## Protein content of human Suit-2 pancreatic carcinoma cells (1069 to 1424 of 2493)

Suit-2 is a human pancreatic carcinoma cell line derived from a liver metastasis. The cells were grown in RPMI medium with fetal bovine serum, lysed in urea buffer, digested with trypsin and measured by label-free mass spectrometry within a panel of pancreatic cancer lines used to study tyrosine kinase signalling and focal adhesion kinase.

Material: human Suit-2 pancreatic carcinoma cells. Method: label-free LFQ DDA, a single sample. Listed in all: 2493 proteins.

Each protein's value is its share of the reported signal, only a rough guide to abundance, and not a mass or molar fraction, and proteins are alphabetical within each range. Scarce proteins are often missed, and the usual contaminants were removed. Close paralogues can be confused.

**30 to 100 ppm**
{"gene": "ABCD3", "name": "ATP-binding cassette sub-family D member 3"}
{"gene": "ABHD10", "name": "Palmitoyl-protein thioesterase ABHD10, mitochondrial"}
{"gene": "ACADM", "name": "Medium-chain specific acyl-CoA dehydrogenase, mitochondrial"}
{"gene": "ACO1", "name": "Cytoplasmic aconitate hydratase"}
{"gene": "ACOT9", "name": "Acyl-coenzyme A thioesterase 9, mitochondrial"}
{"gene": "ACP1", "name": "Low molecular weight phosphotyrosine protein phosphatase"}
{"gene": "ADAM10", "name": "Disintegrin and metalloproteinase domain-containing protein 10"}
{"gene": "ADD1", "name": "Alpha-adducin"}
{"gene": "ADIRF", "name": "Adipogenesis regulatory factor"}
{"gene": "ADRM1", "name": "Proteasomal ubiquitin receptor ADRM1"}
{"gene": "ADSL", "name": "Adenylosuccinate lyase"}
{"gene": "AGPS", "name": "Alkyldihydroxyacetonephosphate synthase, peroxisomal"}
{"gene": "AHCYL1", "name": "S-adenosylhomocysteine hydrolase-like protein 1"}
{"gene": "AIMP2", "name": "Aminoacyl tRNA synthase complex-interacting multifunctional protein 2"}
{"gene": "AK1", "name": "Adenylate kinase isoenzyme 1"}
{"gene": "AK3", "name": "GTP:AMP phosphotransferase AK3, mitochondrial"}
{"gene": "ALCAM", "name": "CD166 antigen"}
{"gene": "ALDH16A1", "name": "Aldehyde dehydrogenase family 16 member A1"}
{"gene": "AP1G1", "name": "AP-1 complex subunit gamma-1"}
{"gene": "AP1M1", "name": "AP-1 complex subunit mu-1"}
{"gene": "AP2M1", "name": "AP-2 complex subunit mu"}
{"gene": "AP3B1", "name": "AP-3 complex subunit beta-1"}
{"gene": "AP3D1", "name": "AP-3 complex subunit delta-1"}
{"gene": "APEH", "name": "Acylamino-acid-releasing enzyme"}
{"gene": "APMAP", "name": "Adipocyte plasma membrane-associated protein"}
{"gene": "ARF6", "name": "ADP-ribosylation factor 6"}
{"gene": "ARFIP1", "name": "Arfaptin-1"}
{"gene": "ARHGAP1", "name": "Rho GTPase-activating protein 1"}
{"gene": "ARPC4", "name": "Actin-related protein 2/3 complex subunit 4"}
{"gene": "ASPH", "name": "Aspartyl/asparaginyl beta-hydroxylase"}
{"gene": "ATL3", "name": "Atlastin-3"}
{"gene": "ATOX1", "name": "Copper transport protein ATOX1"}
{"gene": "BAG2", "name": "BAG family molecular chaperone regulator 2"}
{"gene": "BAG6", "name": "Large proline-rich protein BAG6"}
{"gene": "BID", "name": "BH3-interacting domain death agonist"}
{"gene": "BLMH", "name": "Bleomycin hydrolase"}
{"gene": "BZW2", "name": "eIF5-mimic protein 1"}
{"gene": "CAMK2D", "name": "Calcium/calmodulin-dependent protein kinase type II subunit delta"}
{"gene": "CAT", "name": "Catalase"}
{"gene": "CBR3", "name": "Carbonyl reductase [NADPH] 3"}
{"gene": "CCAR2", "name": "Cell cycle and apoptosis regulator protein 2"}
{"gene": "CCDC47", "name": "PAT complex subunit CCDC47"}
{"gene": "CCDC6", "name": "Coiled-coil domain-containing protein 6"}
{"gene": "CDKN2AIP", "name": "CDKN2A-interacting protein"}
{"gene": "CERS2", "name": "Ceramide synthase 2"}
{"gene": "CHMP4B", "name": "Charged multivesicular body protein 4b"}
{"gene": "CIAPIN1", "name": "Anamorsin"}
{"gene": "CIRBP", "name": "Cold-inducible RNA-binding protein"}
{"gene": "CISD1", "name": "CDGSH iron-sulfur domain-containing protein 1"}
{"gene": "CMBL", "name": "Carboxymethylenebutenolidase homolog"}
{"gene": "CNN3", "name": "Calponin-3"}
{"gene": "CNOT1", "name": "CCR4-NOT transcription complex subunit 1"}
{"gene": "CNP", "name": "2',3'-cyclic-nucleotide 3'-phosphodiesterase"}
{"gene": "CNPY2", "name": "Protein canopy homolog 2"}
{"gene": "COA4", "name": "Cytochrome c oxidase assembly factor 4 homolog, mitochondrial"}
{"gene": "COL18A1", "name": "Collagen alpha-1(XVIII) chain"}
{"gene": "COL6A3", "name": "Collagen alpha-3(VI) chain"}
{"gene": "COPS3", "name": "COP9 signalosome complex subunit 3"}
{"gene": "COPS5", "name": "COP9 signalosome complex subunit 5"}
{"gene": "COPS6", "name": "COP9 signalosome complex subunit 6"}
{"gene": "COPZ1", "name": "Coatomer subunit zeta-1"}
{"gene": "COX17", "name": "Cytochrome c oxidase copper chaperone"}
{"gene": "COX6B1", "name": "Cytochrome c oxidase subunit 6B1"}
{"gene": "COX6C", "name": "Cytochrome c oxidase subunit 6C"}
{"gene": "COX7A2", "name": "Cytochrome c oxidase subunit 7A2, mitochondrial"}
{"gene": "CPNE1", "name": "Copine-1"}
{"gene": "CRIP1", "name": "Cysteine-rich protein 1"}
{"gene": "CSNK2A2", "name": "Casein kinase II subunit alpha'"}
{"gene": "CSNK2B", "name": "Casein kinase II subunit beta"}
{"gene": "CSTB", "name": "Cystatin-B"}
{"gene": "CSTF2", "name": "Cleavage stimulation factor subunit 2"}
{"gene": "CYFIP1", "name": "Cytoplasmic FMR1-interacting protein 1"}
{"gene": "DCPS", "name": "m7GpppX diphosphatase"}
{"gene": "DCTD", "name": "Deoxycytidylate deaminase"}
{"gene": "DDAH1", "name": "N(G),N(G)-dimethylarginine dimethylaminohydrolase 1"}
{"gene": "DDX18", "name": "ATP-dependent RNA helicase DDX18"}
{"gene": "DDX19A", "name": "ATP-dependent RNA helicase DDX19A"}
{"gene": "DDX39A", "name": "ATP-dependent RNA helicase DDX39A"}
{"gene": "DENR", "name": "Density-regulated protein"}
{"gene": "DFFA", "name": "DNA fragmentation factor subunit alpha"}
{"gene": "DIS3", "name": "Exosome complex exonuclease RRP44"}
{"gene": "DNAJB1", "name": "DnaJ homolog subfamily B member 1"}
{"gene": "DNAJC3", "name": "DnaJ homolog subfamily C member 3"}
{"gene": "DNAJC8", "name": "DnaJ homolog subfamily C member 8"}
{"gene": "DNAJC9", "name": "DnaJ homolog subfamily C member 9"}
{"gene": "DNM2", "name": "Dynamin-2"}
{"gene": "DNMT1", "name": "DNA (cytosine-5)-methyltransferase 1"}
{"gene": "DNPEP", "name": "Aspartyl aminopeptidase"}
{"gene": "DRG1", "name": "Developmentally-regulated GTP-binding protein 1"}
{"gene": "DYNC1LI1", "name": "Cytoplasmic dynein 1 light intermediate chain 1"}
{"gene": "DYNLRB1/DYNLRB2", "name": "Dynein light chain roadblock-type 1"}
{"gene": "EBNA1BP2", "name": "Probable rRNA-processing protein EBP2"}
{"gene": "ECH1", "name": "Delta(3,5)-Delta(2,4)-dienoyl-CoA isomerase, mitochondrial"}
{"gene": "EDC4", "name": "Enhancer of mRNA-decapping protein 4"}
{"gene": "EEA1", "name": "Early endosome antigen 1"}
{"gene": "EFHD2", "name": "EF-hand domain-containing protein D2"}
{"gene": "EPB41L1", "name": "Band 4.1-like protein 1"}
{"gene": "EPCAM", "name": "Epithelial cell adhesion molecule"}
{"gene": "EPHX1", "name": "Epoxide hydrolase 1"}
{"gene": "ERAP1", "name": "Endoplasmic reticulum aminopeptidase 1"}
{"gene": "ERAP2", "name": "Endoplasmic reticulum aminopeptidase 2"}
{"gene": "ERLIN2", "name": "Erlin-2"}
{"gene": "ERO1A", "name": "ERO1-like protein alpha"}
{"gene": "ESYT2", "name": "Extended synaptotagmin-2"}
{"gene": "ETHE1", "name": "Persulfide dioxygenase ETHE1, mitochondrial"}
{"gene": "FAF2", "name": "FAS-associated factor 2"}
{"gene": "FAM50A", "name": "Protein FAM50A"}
{"gene": "FKBP11", "name": "Peptidyl-prolyl cis-trans isomerase FKBP11"}
{"gene": "FKBP5", "name": "Peptidyl-prolyl cis-trans isomerase FKBP5"}
{"gene": "FLII", "name": "Protein flightless-1 homolog"}
{"gene": "FLOT1", "name": "Flotillin-1"}
{"gene": "FTH1", "name": "Ferritin heavy chain"}
{"gene": "GATAD2A", "name": "Transcriptional repressor p66-alpha"}
{"gene": "GCLM", "name": "Glutamate--cysteine ligase regulatory subunit"}
{"gene": "GET3", "name": "ATPase GET3"}
{"gene": "GFM1", "name": "Elongation factor G, mitochondrial"}
{"gene": "GFUS", "name": "GDP-L-fucose synthase"}
{"gene": "GMFB", "name": "Glia maturation factor beta"}
{"gene": "GNAI3", "name": "Guanine nucleotide-binding protein G(i) subunit alpha-3"}
{"gene": "GNAS", "name": "Guanine nucleotide-binding protein G(s) subunit alpha isoforms short"}
{"gene": "GNPNAT1", "name": "Glucosamine 6-phosphate N-acetyltransferase"}
{"gene": "GOLM1", "name": "Golgi membrane protein 1"}
{"gene": "GPD2", "name": "Glycerol-3-phosphate dehydrogenase, mitochondrial"}
{"gene": "GPRC5A", "name": "Retinoic acid-induced protein 3"}
{"gene": "GPS1", "name": "COP9 signalosome complex subunit 1"}
{"gene": "GRN", "name": "Progranulin"}
{"gene": "GRSF1", "name": "G-rich sequence factor 1"}
{"gene": "GSTK1", "name": "Glutathione S-transferase kappa 1"}
{"gene": "GSTM3", "name": "Glutathione S-transferase Mu 3"}
{"gene": "HCFC1", "name": "Host cell factor 1"}
{"gene": "HDGFL2", "name": "Hepatoma-derived growth factor-related protein 2"}
{"gene": "HEBP1", "name": "Heme-binding protein 1"}
{"gene": "HEXB", "name": "Beta-hexosaminidase subunit beta"}
{"gene": "HIBCH", "name": "3-hydroxyisobutyryl-CoA hydrolase, mitochondrial"}
{"gene": "HINT2", "name": "Adenosine 5'-monophosphoramidase HINT2"}
{"gene": "HMGB3", "name": "High mobility group protein B3"}
{"gene": "HSD17B12", "name": "Very-long-chain 3-oxoacyl-CoA reductase"}
{"gene": "HSDL2", "name": "Hydroxysteroid dehydrogenase-like protein 2"}
{"gene": "IDH3A", "name": "Isocitrate dehydrogenase [NAD] subunit alpha, mitochondrial"}
{"gene": "IGF2BP2", "name": "Insulin-like growth factor 2 mRNA-binding protein 2"}
{"gene": "IL18", "name": "Interleukin-18"}
{"gene": "ILK", "name": "Scaffold protein ILK"}
{"gene": "IPO4", "name": "Importin-4"}
{"gene": "IPO9", "name": "Importin-9"}
{"gene": "IRF2BP2", "name": "Interferon regulatory factor 2-binding protein 2"}
{"gene": "ITGA3", "name": "Integrin alpha-3"}
{"gene": "KPNA3", "name": "Importin subunit alpha-4"}
{"gene": "KPNA6/KPNA5", "name": "Importin subunit alpha-7"}
{"gene": "LARP4", "name": "La-related protein 4"}
{"gene": "LIMS1", "name": "LIM and senescent cell antigen-like-containing domain protein 1"}
{"gene": "LIN7C", "name": "Protein lin-7 homolog C"}
{"gene": "LPP", "name": "Lipoma-preferred partner"}
{"gene": "LSM2", "name": "U6 snRNA-associated Sm-like protein LSm2"}
{"gene": "LSM3", "name": "U6 snRNA-associated Sm-like protein LSm3"}
{"gene": "LSM6", "name": "U6 snRNA-associated Sm-like protein LSm6"}
{"gene": "LSM8", "name": "U6 snRNA-associated Sm-like protein LSm8"}
{"gene": "LUC7L3", "name": "Luc7-like protein 3"}
{"gene": "M6PR", "name": "Cation-dependent mannose-6-phosphate receptor"}
{"gene": "MAGOH", "name": "Protein mago nashi homolog"}
{"gene": "MCMBP", "name": "Mini-chromosome maintenance complex-binding protein"}
{"gene": "MCRIP1", "name": "Mapk-regulated corepressor-interacting protein 1"}
{"gene": "MCTS1", "name": "Malignant T-cell-amplified sequence 1"}
{"gene": "ME1", "name": "NADP-dependent malic enzyme"}
{"gene": "ME2", "name": "NAD-dependent malic enzyme, mitochondrial"}
{"gene": "METAP1", "name": "Methionine aminopeptidase 1"}
{"gene": "MGARP", "name": "Protein MGARP"}
{"gene": "MIX23", "name": "Protein MIX23"}
{"gene": "MLEC", "name": "Malectin"}
{"gene": "MPRIP", "name": "Myosin phosphatase Rho-interacting protein"}
{"gene": "MRE11", "name": "Double-strand break repair protein MRE11"}
{"gene": "MSH6", "name": "DNA mismatch repair protein Msh6"}
{"gene": "MTHFD1L", "name": "Monofunctional C1-tetrahydrofolate synthase, mitochondrial"}
{"gene": "MYO6", "name": "Unconventional myosin-VI"}
{"gene": "NAA50", "name": "N-alpha-acetyltransferase 50"}
{"gene": "NAPA", "name": "Alpha-soluble NSF attachment protein"}
{"gene": "NAT10", "name": "RNA cytidine acetyltransferase"}
{"gene": "NAXE", "name": "NAD(P)H-hydrate epimerase"}
{"gene": "NCKAP1", "name": "Nck-associated protein 1"}
{"gene": "NDRG3", "name": "Protein NDRG3"}
{"gene": "NDUFA13", "name": "NADH dehydrogenase [ubiquinone] 1 alpha subcomplex subunit 13"}
{"gene": "NDUFA4", "name": "Cytochrome c oxidase subunit NDUFA4"}
{"gene": "NDUFA5", "name": "NADH dehydrogenase [ubiquinone] 1 alpha subcomplex subunit 5"}
{"gene": "NDUFAF2", "name": "NADH dehydrogenase [ubiquinone] 1 alpha subcomplex assembly factor 2"}
{"gene": "NDUFB10", "name": "NADH dehydrogenase [ubiquinone] 1 beta subcomplex subunit 10"}
{"gene": "NDUFS3", "name": "NADH dehydrogenase [ubiquinone] iron-sulfur protein 3, mitochondrial"}
{"gene": "NDUFS6", "name": "NADH dehydrogenase [ubiquinone] iron-sulfur protein 6, mitochondrial"}
{"gene": "NDUFV1", "name": "NADH dehydrogenase [ubiquinone] flavoprotein 1, mitochondrial"}
{"gene": "NEDD8", "name": "Ubiquitin-like protein NEDD8"}
{"gene": "NHERF2", "name": "Na(+)/H(+) exchange regulatory cofactor NHE-RF2"}
{"gene": "NIBAN1", "name": "Protein Niban 1"}
{"gene": "NIP7", "name": "60S ribosome subunit biogenesis protein NIP7 homolog"}
{"gene": "NIPSNAP2", "name": "Protein NipSnap homolog 2"}
{"gene": "NIT2", "name": "Omega-amidase NIT2"}
{"gene": "NLN", "name": "Neurolysin, mitochondrial"}
{"gene": "NNMT", "name": "Nicotinamide N-methyltransferase"}
{"gene": "NOMO2/NOMO3", "name": "BOS complex subunit NOMO2"}
{"gene": "NOP2", "name": "28S rRNA (cytosine(4447)-C(5))-methyltransferase"}
{"gene": "NOSIP", "name": "Nitric oxide synthase-interacting protein"}
{"gene": "NRDC", "name": "Nardilysin"}
{"gene": "NT5DC1", "name": "5'-nucleotidase domain-containing protein 1"}
{"gene": "NUCB1", "name": "Nucleobindin-1"}
{"gene": "NUDCD1", "name": "NudC domain-containing protein 1"}
{"gene": "NUFIP2", "name": "FMR1-interacting protein NUFIP2"}
{"gene": "NUP155", "name": "Nuclear pore complex protein Nup155"}
{"gene": "NUP210", "name": "Nuclear pore membrane glycoprotein 210"}
{"gene": "NUP98", "name": "Nuclear pore complex protein Nup98-Nup96"}
{"gene": "OCC1", "name": "Overexpressed in colon carcinoma 1 protein"}
{"gene": "OCIAD2", "name": "OCIA domain-containing protein 2"}
{"gene": "OXCT1", "name": "Succinyl-CoA:3-ketoacid coenzyme A transferase 1, mitochondrial"}
{"gene": "PABPN1/BCL2L2", "name": "Polyadenylate-binding protein 2"}
{"gene": "PACSIN2", "name": "Protein kinase C and casein kinase substrate in neurons protein 2"}
{"gene": "PAFAH1B3", "name": "Platelet-activating factor acetylhydrolase IB subunit alpha1"}
{"gene": "PAPSS1", "name": "Bifunctional 3'-phosphoadenosine 5'-phosphosulfate synthase 1"}
{"gene": "PAWR", "name": "PRKC apoptosis WT1 regulator protein"}
{"gene": "PBDC1", "name": "Protein PBDC1"}
{"gene": "PCK2", "name": "Phosphoenolpyruvate carboxykinase [GTP], mitochondrial"}
{"gene": "PCYT1A", "name": "Choline-phosphate cytidylyltransferase A"}
{"gene": "PELP1", "name": "Proline-, glutamic acid- and leucine-rich protein 1"}
{"gene": "PFDN1", "name": "Prefoldin subunit 1"}
{"gene": "PFDN5", "name": "Prefoldin subunit 5"}
{"gene": "PFDN6", "name": "Prefoldin subunit 6"}
{"gene": "PGM2", "name": "Phosphopentomutase"}
{"gene": "PGRMC1", "name": "Membrane-associated progesterone receptor component 1"}
{"gene": "PHF5A", "name": "PHD finger-like domain-containing protein 5A"}
{"gene": "PHPT1", "name": "14 kDa phosphohistidine phosphatase"}
{"gene": "PIN1", "name": "Peptidyl-prolyl cis-trans isomerase NIMA-interacting 1"}
{"gene": "PIR", "name": "Pirin"}
{"gene": "PMPCA", "name": "Mitochondrial-processing peptidase subunit alpha"}
{"gene": "PMPCB", "name": "Mitochondrial-processing peptidase subunit beta"}
{"gene": "PNPO", "name": "Pyridoxine-5'-phosphate oxidase"}
{"gene": "POFUT1", "name": "GDP-fucose protein O-fucosyltransferase 1"}
{"gene": "POLR2H", "name": "DNA-directed RNA polymerases I, II, and III subunit RPABC3"}
{"gene": "PPAT", "name": "Amidophosphoribosyltransferase"}
{"gene": "PPIH", "name": "Peptidyl-prolyl cis-trans isomerase H"}
{"gene": "PPME1", "name": "Protein phosphatase methylesterase 1"}
{"gene": "PPP1R12A", "name": "Protein phosphatase 1 regulatory subunit 12A"}
{"gene": "PPP1R14B", "name": "Protein phosphatase 1 regulatory subunit 14B"}
{"gene": "PPP2R2A", "name": "Serine/threonine-protein phosphatase 2A 55 kDa regulatory subunit B alpha isoform"}
{"gene": "PRPF4", "name": "U4/U6 small nuclear ribonucleoprotein Prp4"}
{"gene": "PRSS23", "name": "Serine protease 23"}
{"gene": "PSMB8", "name": "Proteasome subunit beta type-8"}
{"gene": "PSMB9", "name": "Proteasome subunit beta type-9"}
{"gene": "PSMD10", "name": "26S proteasome non-ATPase regulatory subunit 10"}
{"gene": "PSMD14", "name": "26S proteasome non-ATPase regulatory subunit 14"}
{"gene": "PSMD5", "name": "26S proteasome non-ATPase regulatory subunit 5"}
{"gene": "PSMD8", "name": "26S proteasome non-ATPase regulatory subunit 8"}
{"gene": "PSMD9", "name": "26S proteasome non-ATPase regulatory subunit 9"}
{"gene": "PSPC1", "name": "Paraspeckle component 1"}
{"gene": "PTPA", "name": "Serine/threonine-protein phosphatase 2A activator"}
{"gene": "PTPN11", "name": "Tyrosine-protein phosphatase non-receptor type 11"}
{"gene": "PTRH2", "name": "Peptidyl-tRNA hydrolase 2, mitochondrial"}
{"gene": "PYCR2", "name": "Pyrroline-5-carboxylate reductase 2"}
{"gene": "QDPR", "name": "Dihydropteridine reductase"}
{"gene": "RAE1", "name": "mRNA export factor RAE1"}
{"gene": "RALB", "name": "Ras-related protein Ral-B"}
{"gene": "RANBP3", "name": "Ran-binding protein 3"}
{"gene": "RAP1GDS1", "name": "Rap1 GTPase-GDP dissociation stimulator 1"}
{"gene": "RAVER1", "name": "Ribonucleoprotein PTB-binding 1"}
{"gene": "RBM12", "name": "RNA-binding protein 12"}
{"gene": "RBM4", "name": "RNA-binding protein 4"}
{"gene": "RBM8A", "name": "RNA-binding protein 8A"}
{"gene": "REEP5", "name": "Receptor expression-enhancing protein 5"}
{"gene": "RELA", "name": "Transcription factor p65"}
{"gene": "RER1", "name": "Protein RER1"}
{"gene": "ROCK2", "name": "Rho-associated protein kinase 2"}
{"gene": "RPA1", "name": "Replication protein A 70 kDa DNA-binding subunit"}
{"gene": "RRM2", "name": "Ribonucleoside-diphosphate reductase subunit M2"}
{"gene": "RRS1", "name": "Ribosome biogenesis regulatory protein homolog"}
{"gene": "RTN3", "name": "Reticulon-3"}
{"gene": "SARS1", "name": "Serine--tRNA ligase, cytoplasmic"}
{"gene": "SART3", "name": "Spliceosome associated factor 3, U4/U6 recycling protein"}
{"gene": "SBDS", "name": "Ribosome maturation protein SBDS"}
{"gene": "SCAMP3", "name": "Secretory carrier-associated membrane protein 3"}
{"gene": "SCFD1", "name": "Sec1 family domain-containing protein 1"}
{"gene": "SDHB", "name": "Succinate dehydrogenase [ubiquinone] iron-sulfur subunit, mitochondrial"}
{"gene": "SEC22B", "name": "Vesicle-trafficking protein SEC22b"}
{"gene": "SEC24B", "name": "Protein transport protein Sec24B"}
{"gene": "SEC24C", "name": "Protein transport protein Sec24C"}
{"gene": "SEC61B", "name": "Protein transport protein Sec61 subunit beta"}
{"gene": "SERPINB6", "name": "Serpin B6"}
{"gene": "SERPINB9", "name": "Serpin B9"}
{"gene": "SF3B5", "name": "Splicing factor 3B subunit 5"}
{"gene": "SH3BGRL", "name": "Adapter SH3BGRL"}
{"gene": "SLC16A1", "name": "Monocarboxylate transporter 1"}
{"gene": "SLC1A5", "name": "Neutral amino acid transporter B(0)"}
{"gene": "SLC25A11", "name": "Mitochondrial 2-oxoglutarate/malate carrier protein"}
{"gene": "SLC25A24", "name": "Mitochondrial adenyl nucleotide antiporter SLC25A24"}
{"gene": "SLC2A1", "name": "Solute carrier family 2, facilitated glucose transporter member 1"}
{"gene": "SMU1", "name": "WD40 repeat-containing protein SMU1"}
{"gene": "SNRPA", "name": "U1 small nuclear ribonucleoprotein A"}
{"gene": "SNRPB2", "name": "U2 small nuclear ribonucleoprotein B''"}
{"gene": "SNRPE", "name": "Small nuclear ribonucleoprotein E"}
{"gene": "SNW1", "name": "SNW domain-containing protein 1"}
{"gene": "SNX2", "name": "Sorting nexin-2"}
{"gene": "SNX3", "name": "Sorting nexin-3"}
{"gene": "SNX6", "name": "Sorting nexin-6"}
{"gene": "SOAT1", "name": "Sterol O-acyltransferase 1"}
{"gene": "SPR", "name": "Sepiapterin reductase"}
{"gene": "SPTLC1", "name": "Serine palmitoyltransferase 1"}
{"gene": "SRP72", "name": "Signal recognition particle subunit SRP72"}
{"gene": "SRP9", "name": "Signal recognition particle 9 kDa protein"}
{"gene": "SRPRA", "name": "Signal recognition particle receptor subunit alpha"}
{"gene": "SRRM1", "name": "Serine/arginine repetitive matrix protein 1"}
{"gene": "SRSF11", "name": "Serine/arginine-rich splicing factor 11"}
{"gene": "STK24", "name": "Serine/threonine-protein kinase 24"}
{"gene": "STOML2", "name": "Stomatin-like protein 2, mitochondrial"}
{"gene": "SUCLA2", "name": "Succinate--CoA ligase [ADP-forming] subunit beta, mitochondrial"}
{"gene": "SUCLG2", "name": "Succinate--CoA ligase [GDP-forming] subunit beta, mitochondrial"}
{"gene": "SUMO1", "name": "Small ubiquitin-related modifier 1"}
{"gene": "SUPT6H", "name": "Transcription elongation factor SPT6"}
{"gene": "SYPL1", "name": "Synaptophysin-like protein 1"}
{"gene": "SZRD1", "name": "SUZ RNA-binding domain-containing"}
{"gene": "TAX1BP3", "name": "Tax1-binding protein 3"}
{"gene": "TECR", "name": "Very-long-chain enoyl-CoA reductase"}
{"gene": "TFAM", "name": "Transcription factor A, mitochondrial"}
{"gene": "THBS1", "name": "Thrombospondin-1"}
{"gene": "TIAL1", "name": "Nucleolysin TIAR"}
{"gene": "TICAM2/TMED7", "name": "TIR domain-containing adapter molecule 2"}
{"gene": "TM9SF2", "name": "Transmembrane 9 superfamily member 2"}
{"gene": "TMED9", "name": "Transmembrane emp24 domain-containing protein 9"}
{"gene": "TMOD3", "name": "Tropomodulin-3"}
{"gene": "TNPO3", "name": "Transportin-3"}
{"gene": "TOMM22", "name": "Mitochondrial import receptor subunit TOM22 homolog"}
{"gene": "TOMM40", "name": "Mitochondrial import receptor subunit TOM40 homolog"}
{"gene": "TOP1", "name": "DNA topoisomerase 1"}
{"gene": "TOR1AIP1", "name": "Torsin-1A-interacting protein 1"}
{"gene": "TP53", "name": "Cellular tumor antigen p53"}
{"gene": "TRA2B", "name": "Transformer-2 protein homolog beta"}
{"gene": "TTC1", "name": "Tetratricopeptide repeat protein 1"}
{"gene": "U2SURP", "name": "U2 snRNP-associated SURP motif-containing protein"}
{"gene": "UBE2V2", "name": "Ubiquitin-conjugating enzyme E2 variant 2"}
{"gene": "UBE2Z", "name": "Ubiquitin-conjugating enzyme E2 Z"}
{"gene": "UBR4", "name": "E3 ubiquitin-protein ligase UBR4"}
{"gene": "UBTF", "name": "Nucleolar transcription factor 1"}
{"gene": "UGGT1", "name": "UDP-glucose:glycoprotein glucosyltransferase 1"}
{"gene": "UHRF1", "name": "E3 ubiquitin-protein ligase UHRF1"}
{"gene": "UMPS", "name": "Uridine 5'-monophosphate synthase"}
{"gene": "UPP1", "name": "Uridine phosphorylase 1"}
{"gene": "USP10", "name": "Ubiquitin carboxyl-terminal hydrolase 10"}
{"gene": "USP7", "name": "Ubiquitin carboxyl-terminal hydrolase 7"}
{"gene": "VAMP2", "name": "Vesicle-associated membrane protein 2"}
{"gene": "VAPB", "name": "Vesicle-associated membrane protein-associated protein B/C"}
{"gene": "VTA1", "name": "Vacuolar protein sorting-associated protein VTA1 homolog"}
{"gene": "WBP11", "name": "WW domain-binding protein 11"}
{"gene": "WDR18", "name": "WD repeat-containing protein 18"}
{"gene": "WDR43", "name": "WD repeat-containing protein 43"}
{"gene": "WDR77", "name": "Methylosome protein WDR77"}
{"gene": "XRN2", "name": "5'-3' exoribonuclease 2"}
{"gene": "YAP1", "name": "Transcriptional coactivator YAP1"}
{"gene": "YLPM1", "name": "YLP motif-containing protein 1"}
{"gene": "YTHDF2", "name": "YTH domain-containing family protein 2"}
{"gene": "YTHDF3", "name": "YTH domain-containing family protein 3"}
{"gene": "ZC3H15", "name": "Zinc finger CCCH domain-containing protein 15"}
{"gene": "ZNF207", "name": "BUB3-interacting and GLEBS motif-containing protein ZNF207"}
{"gene": "ZNF326", "name": "DBIRD complex subunit ZNF326"}
{"gene": "ZW10", "name": "Centromere/kinetochore protein zw10 homolog"}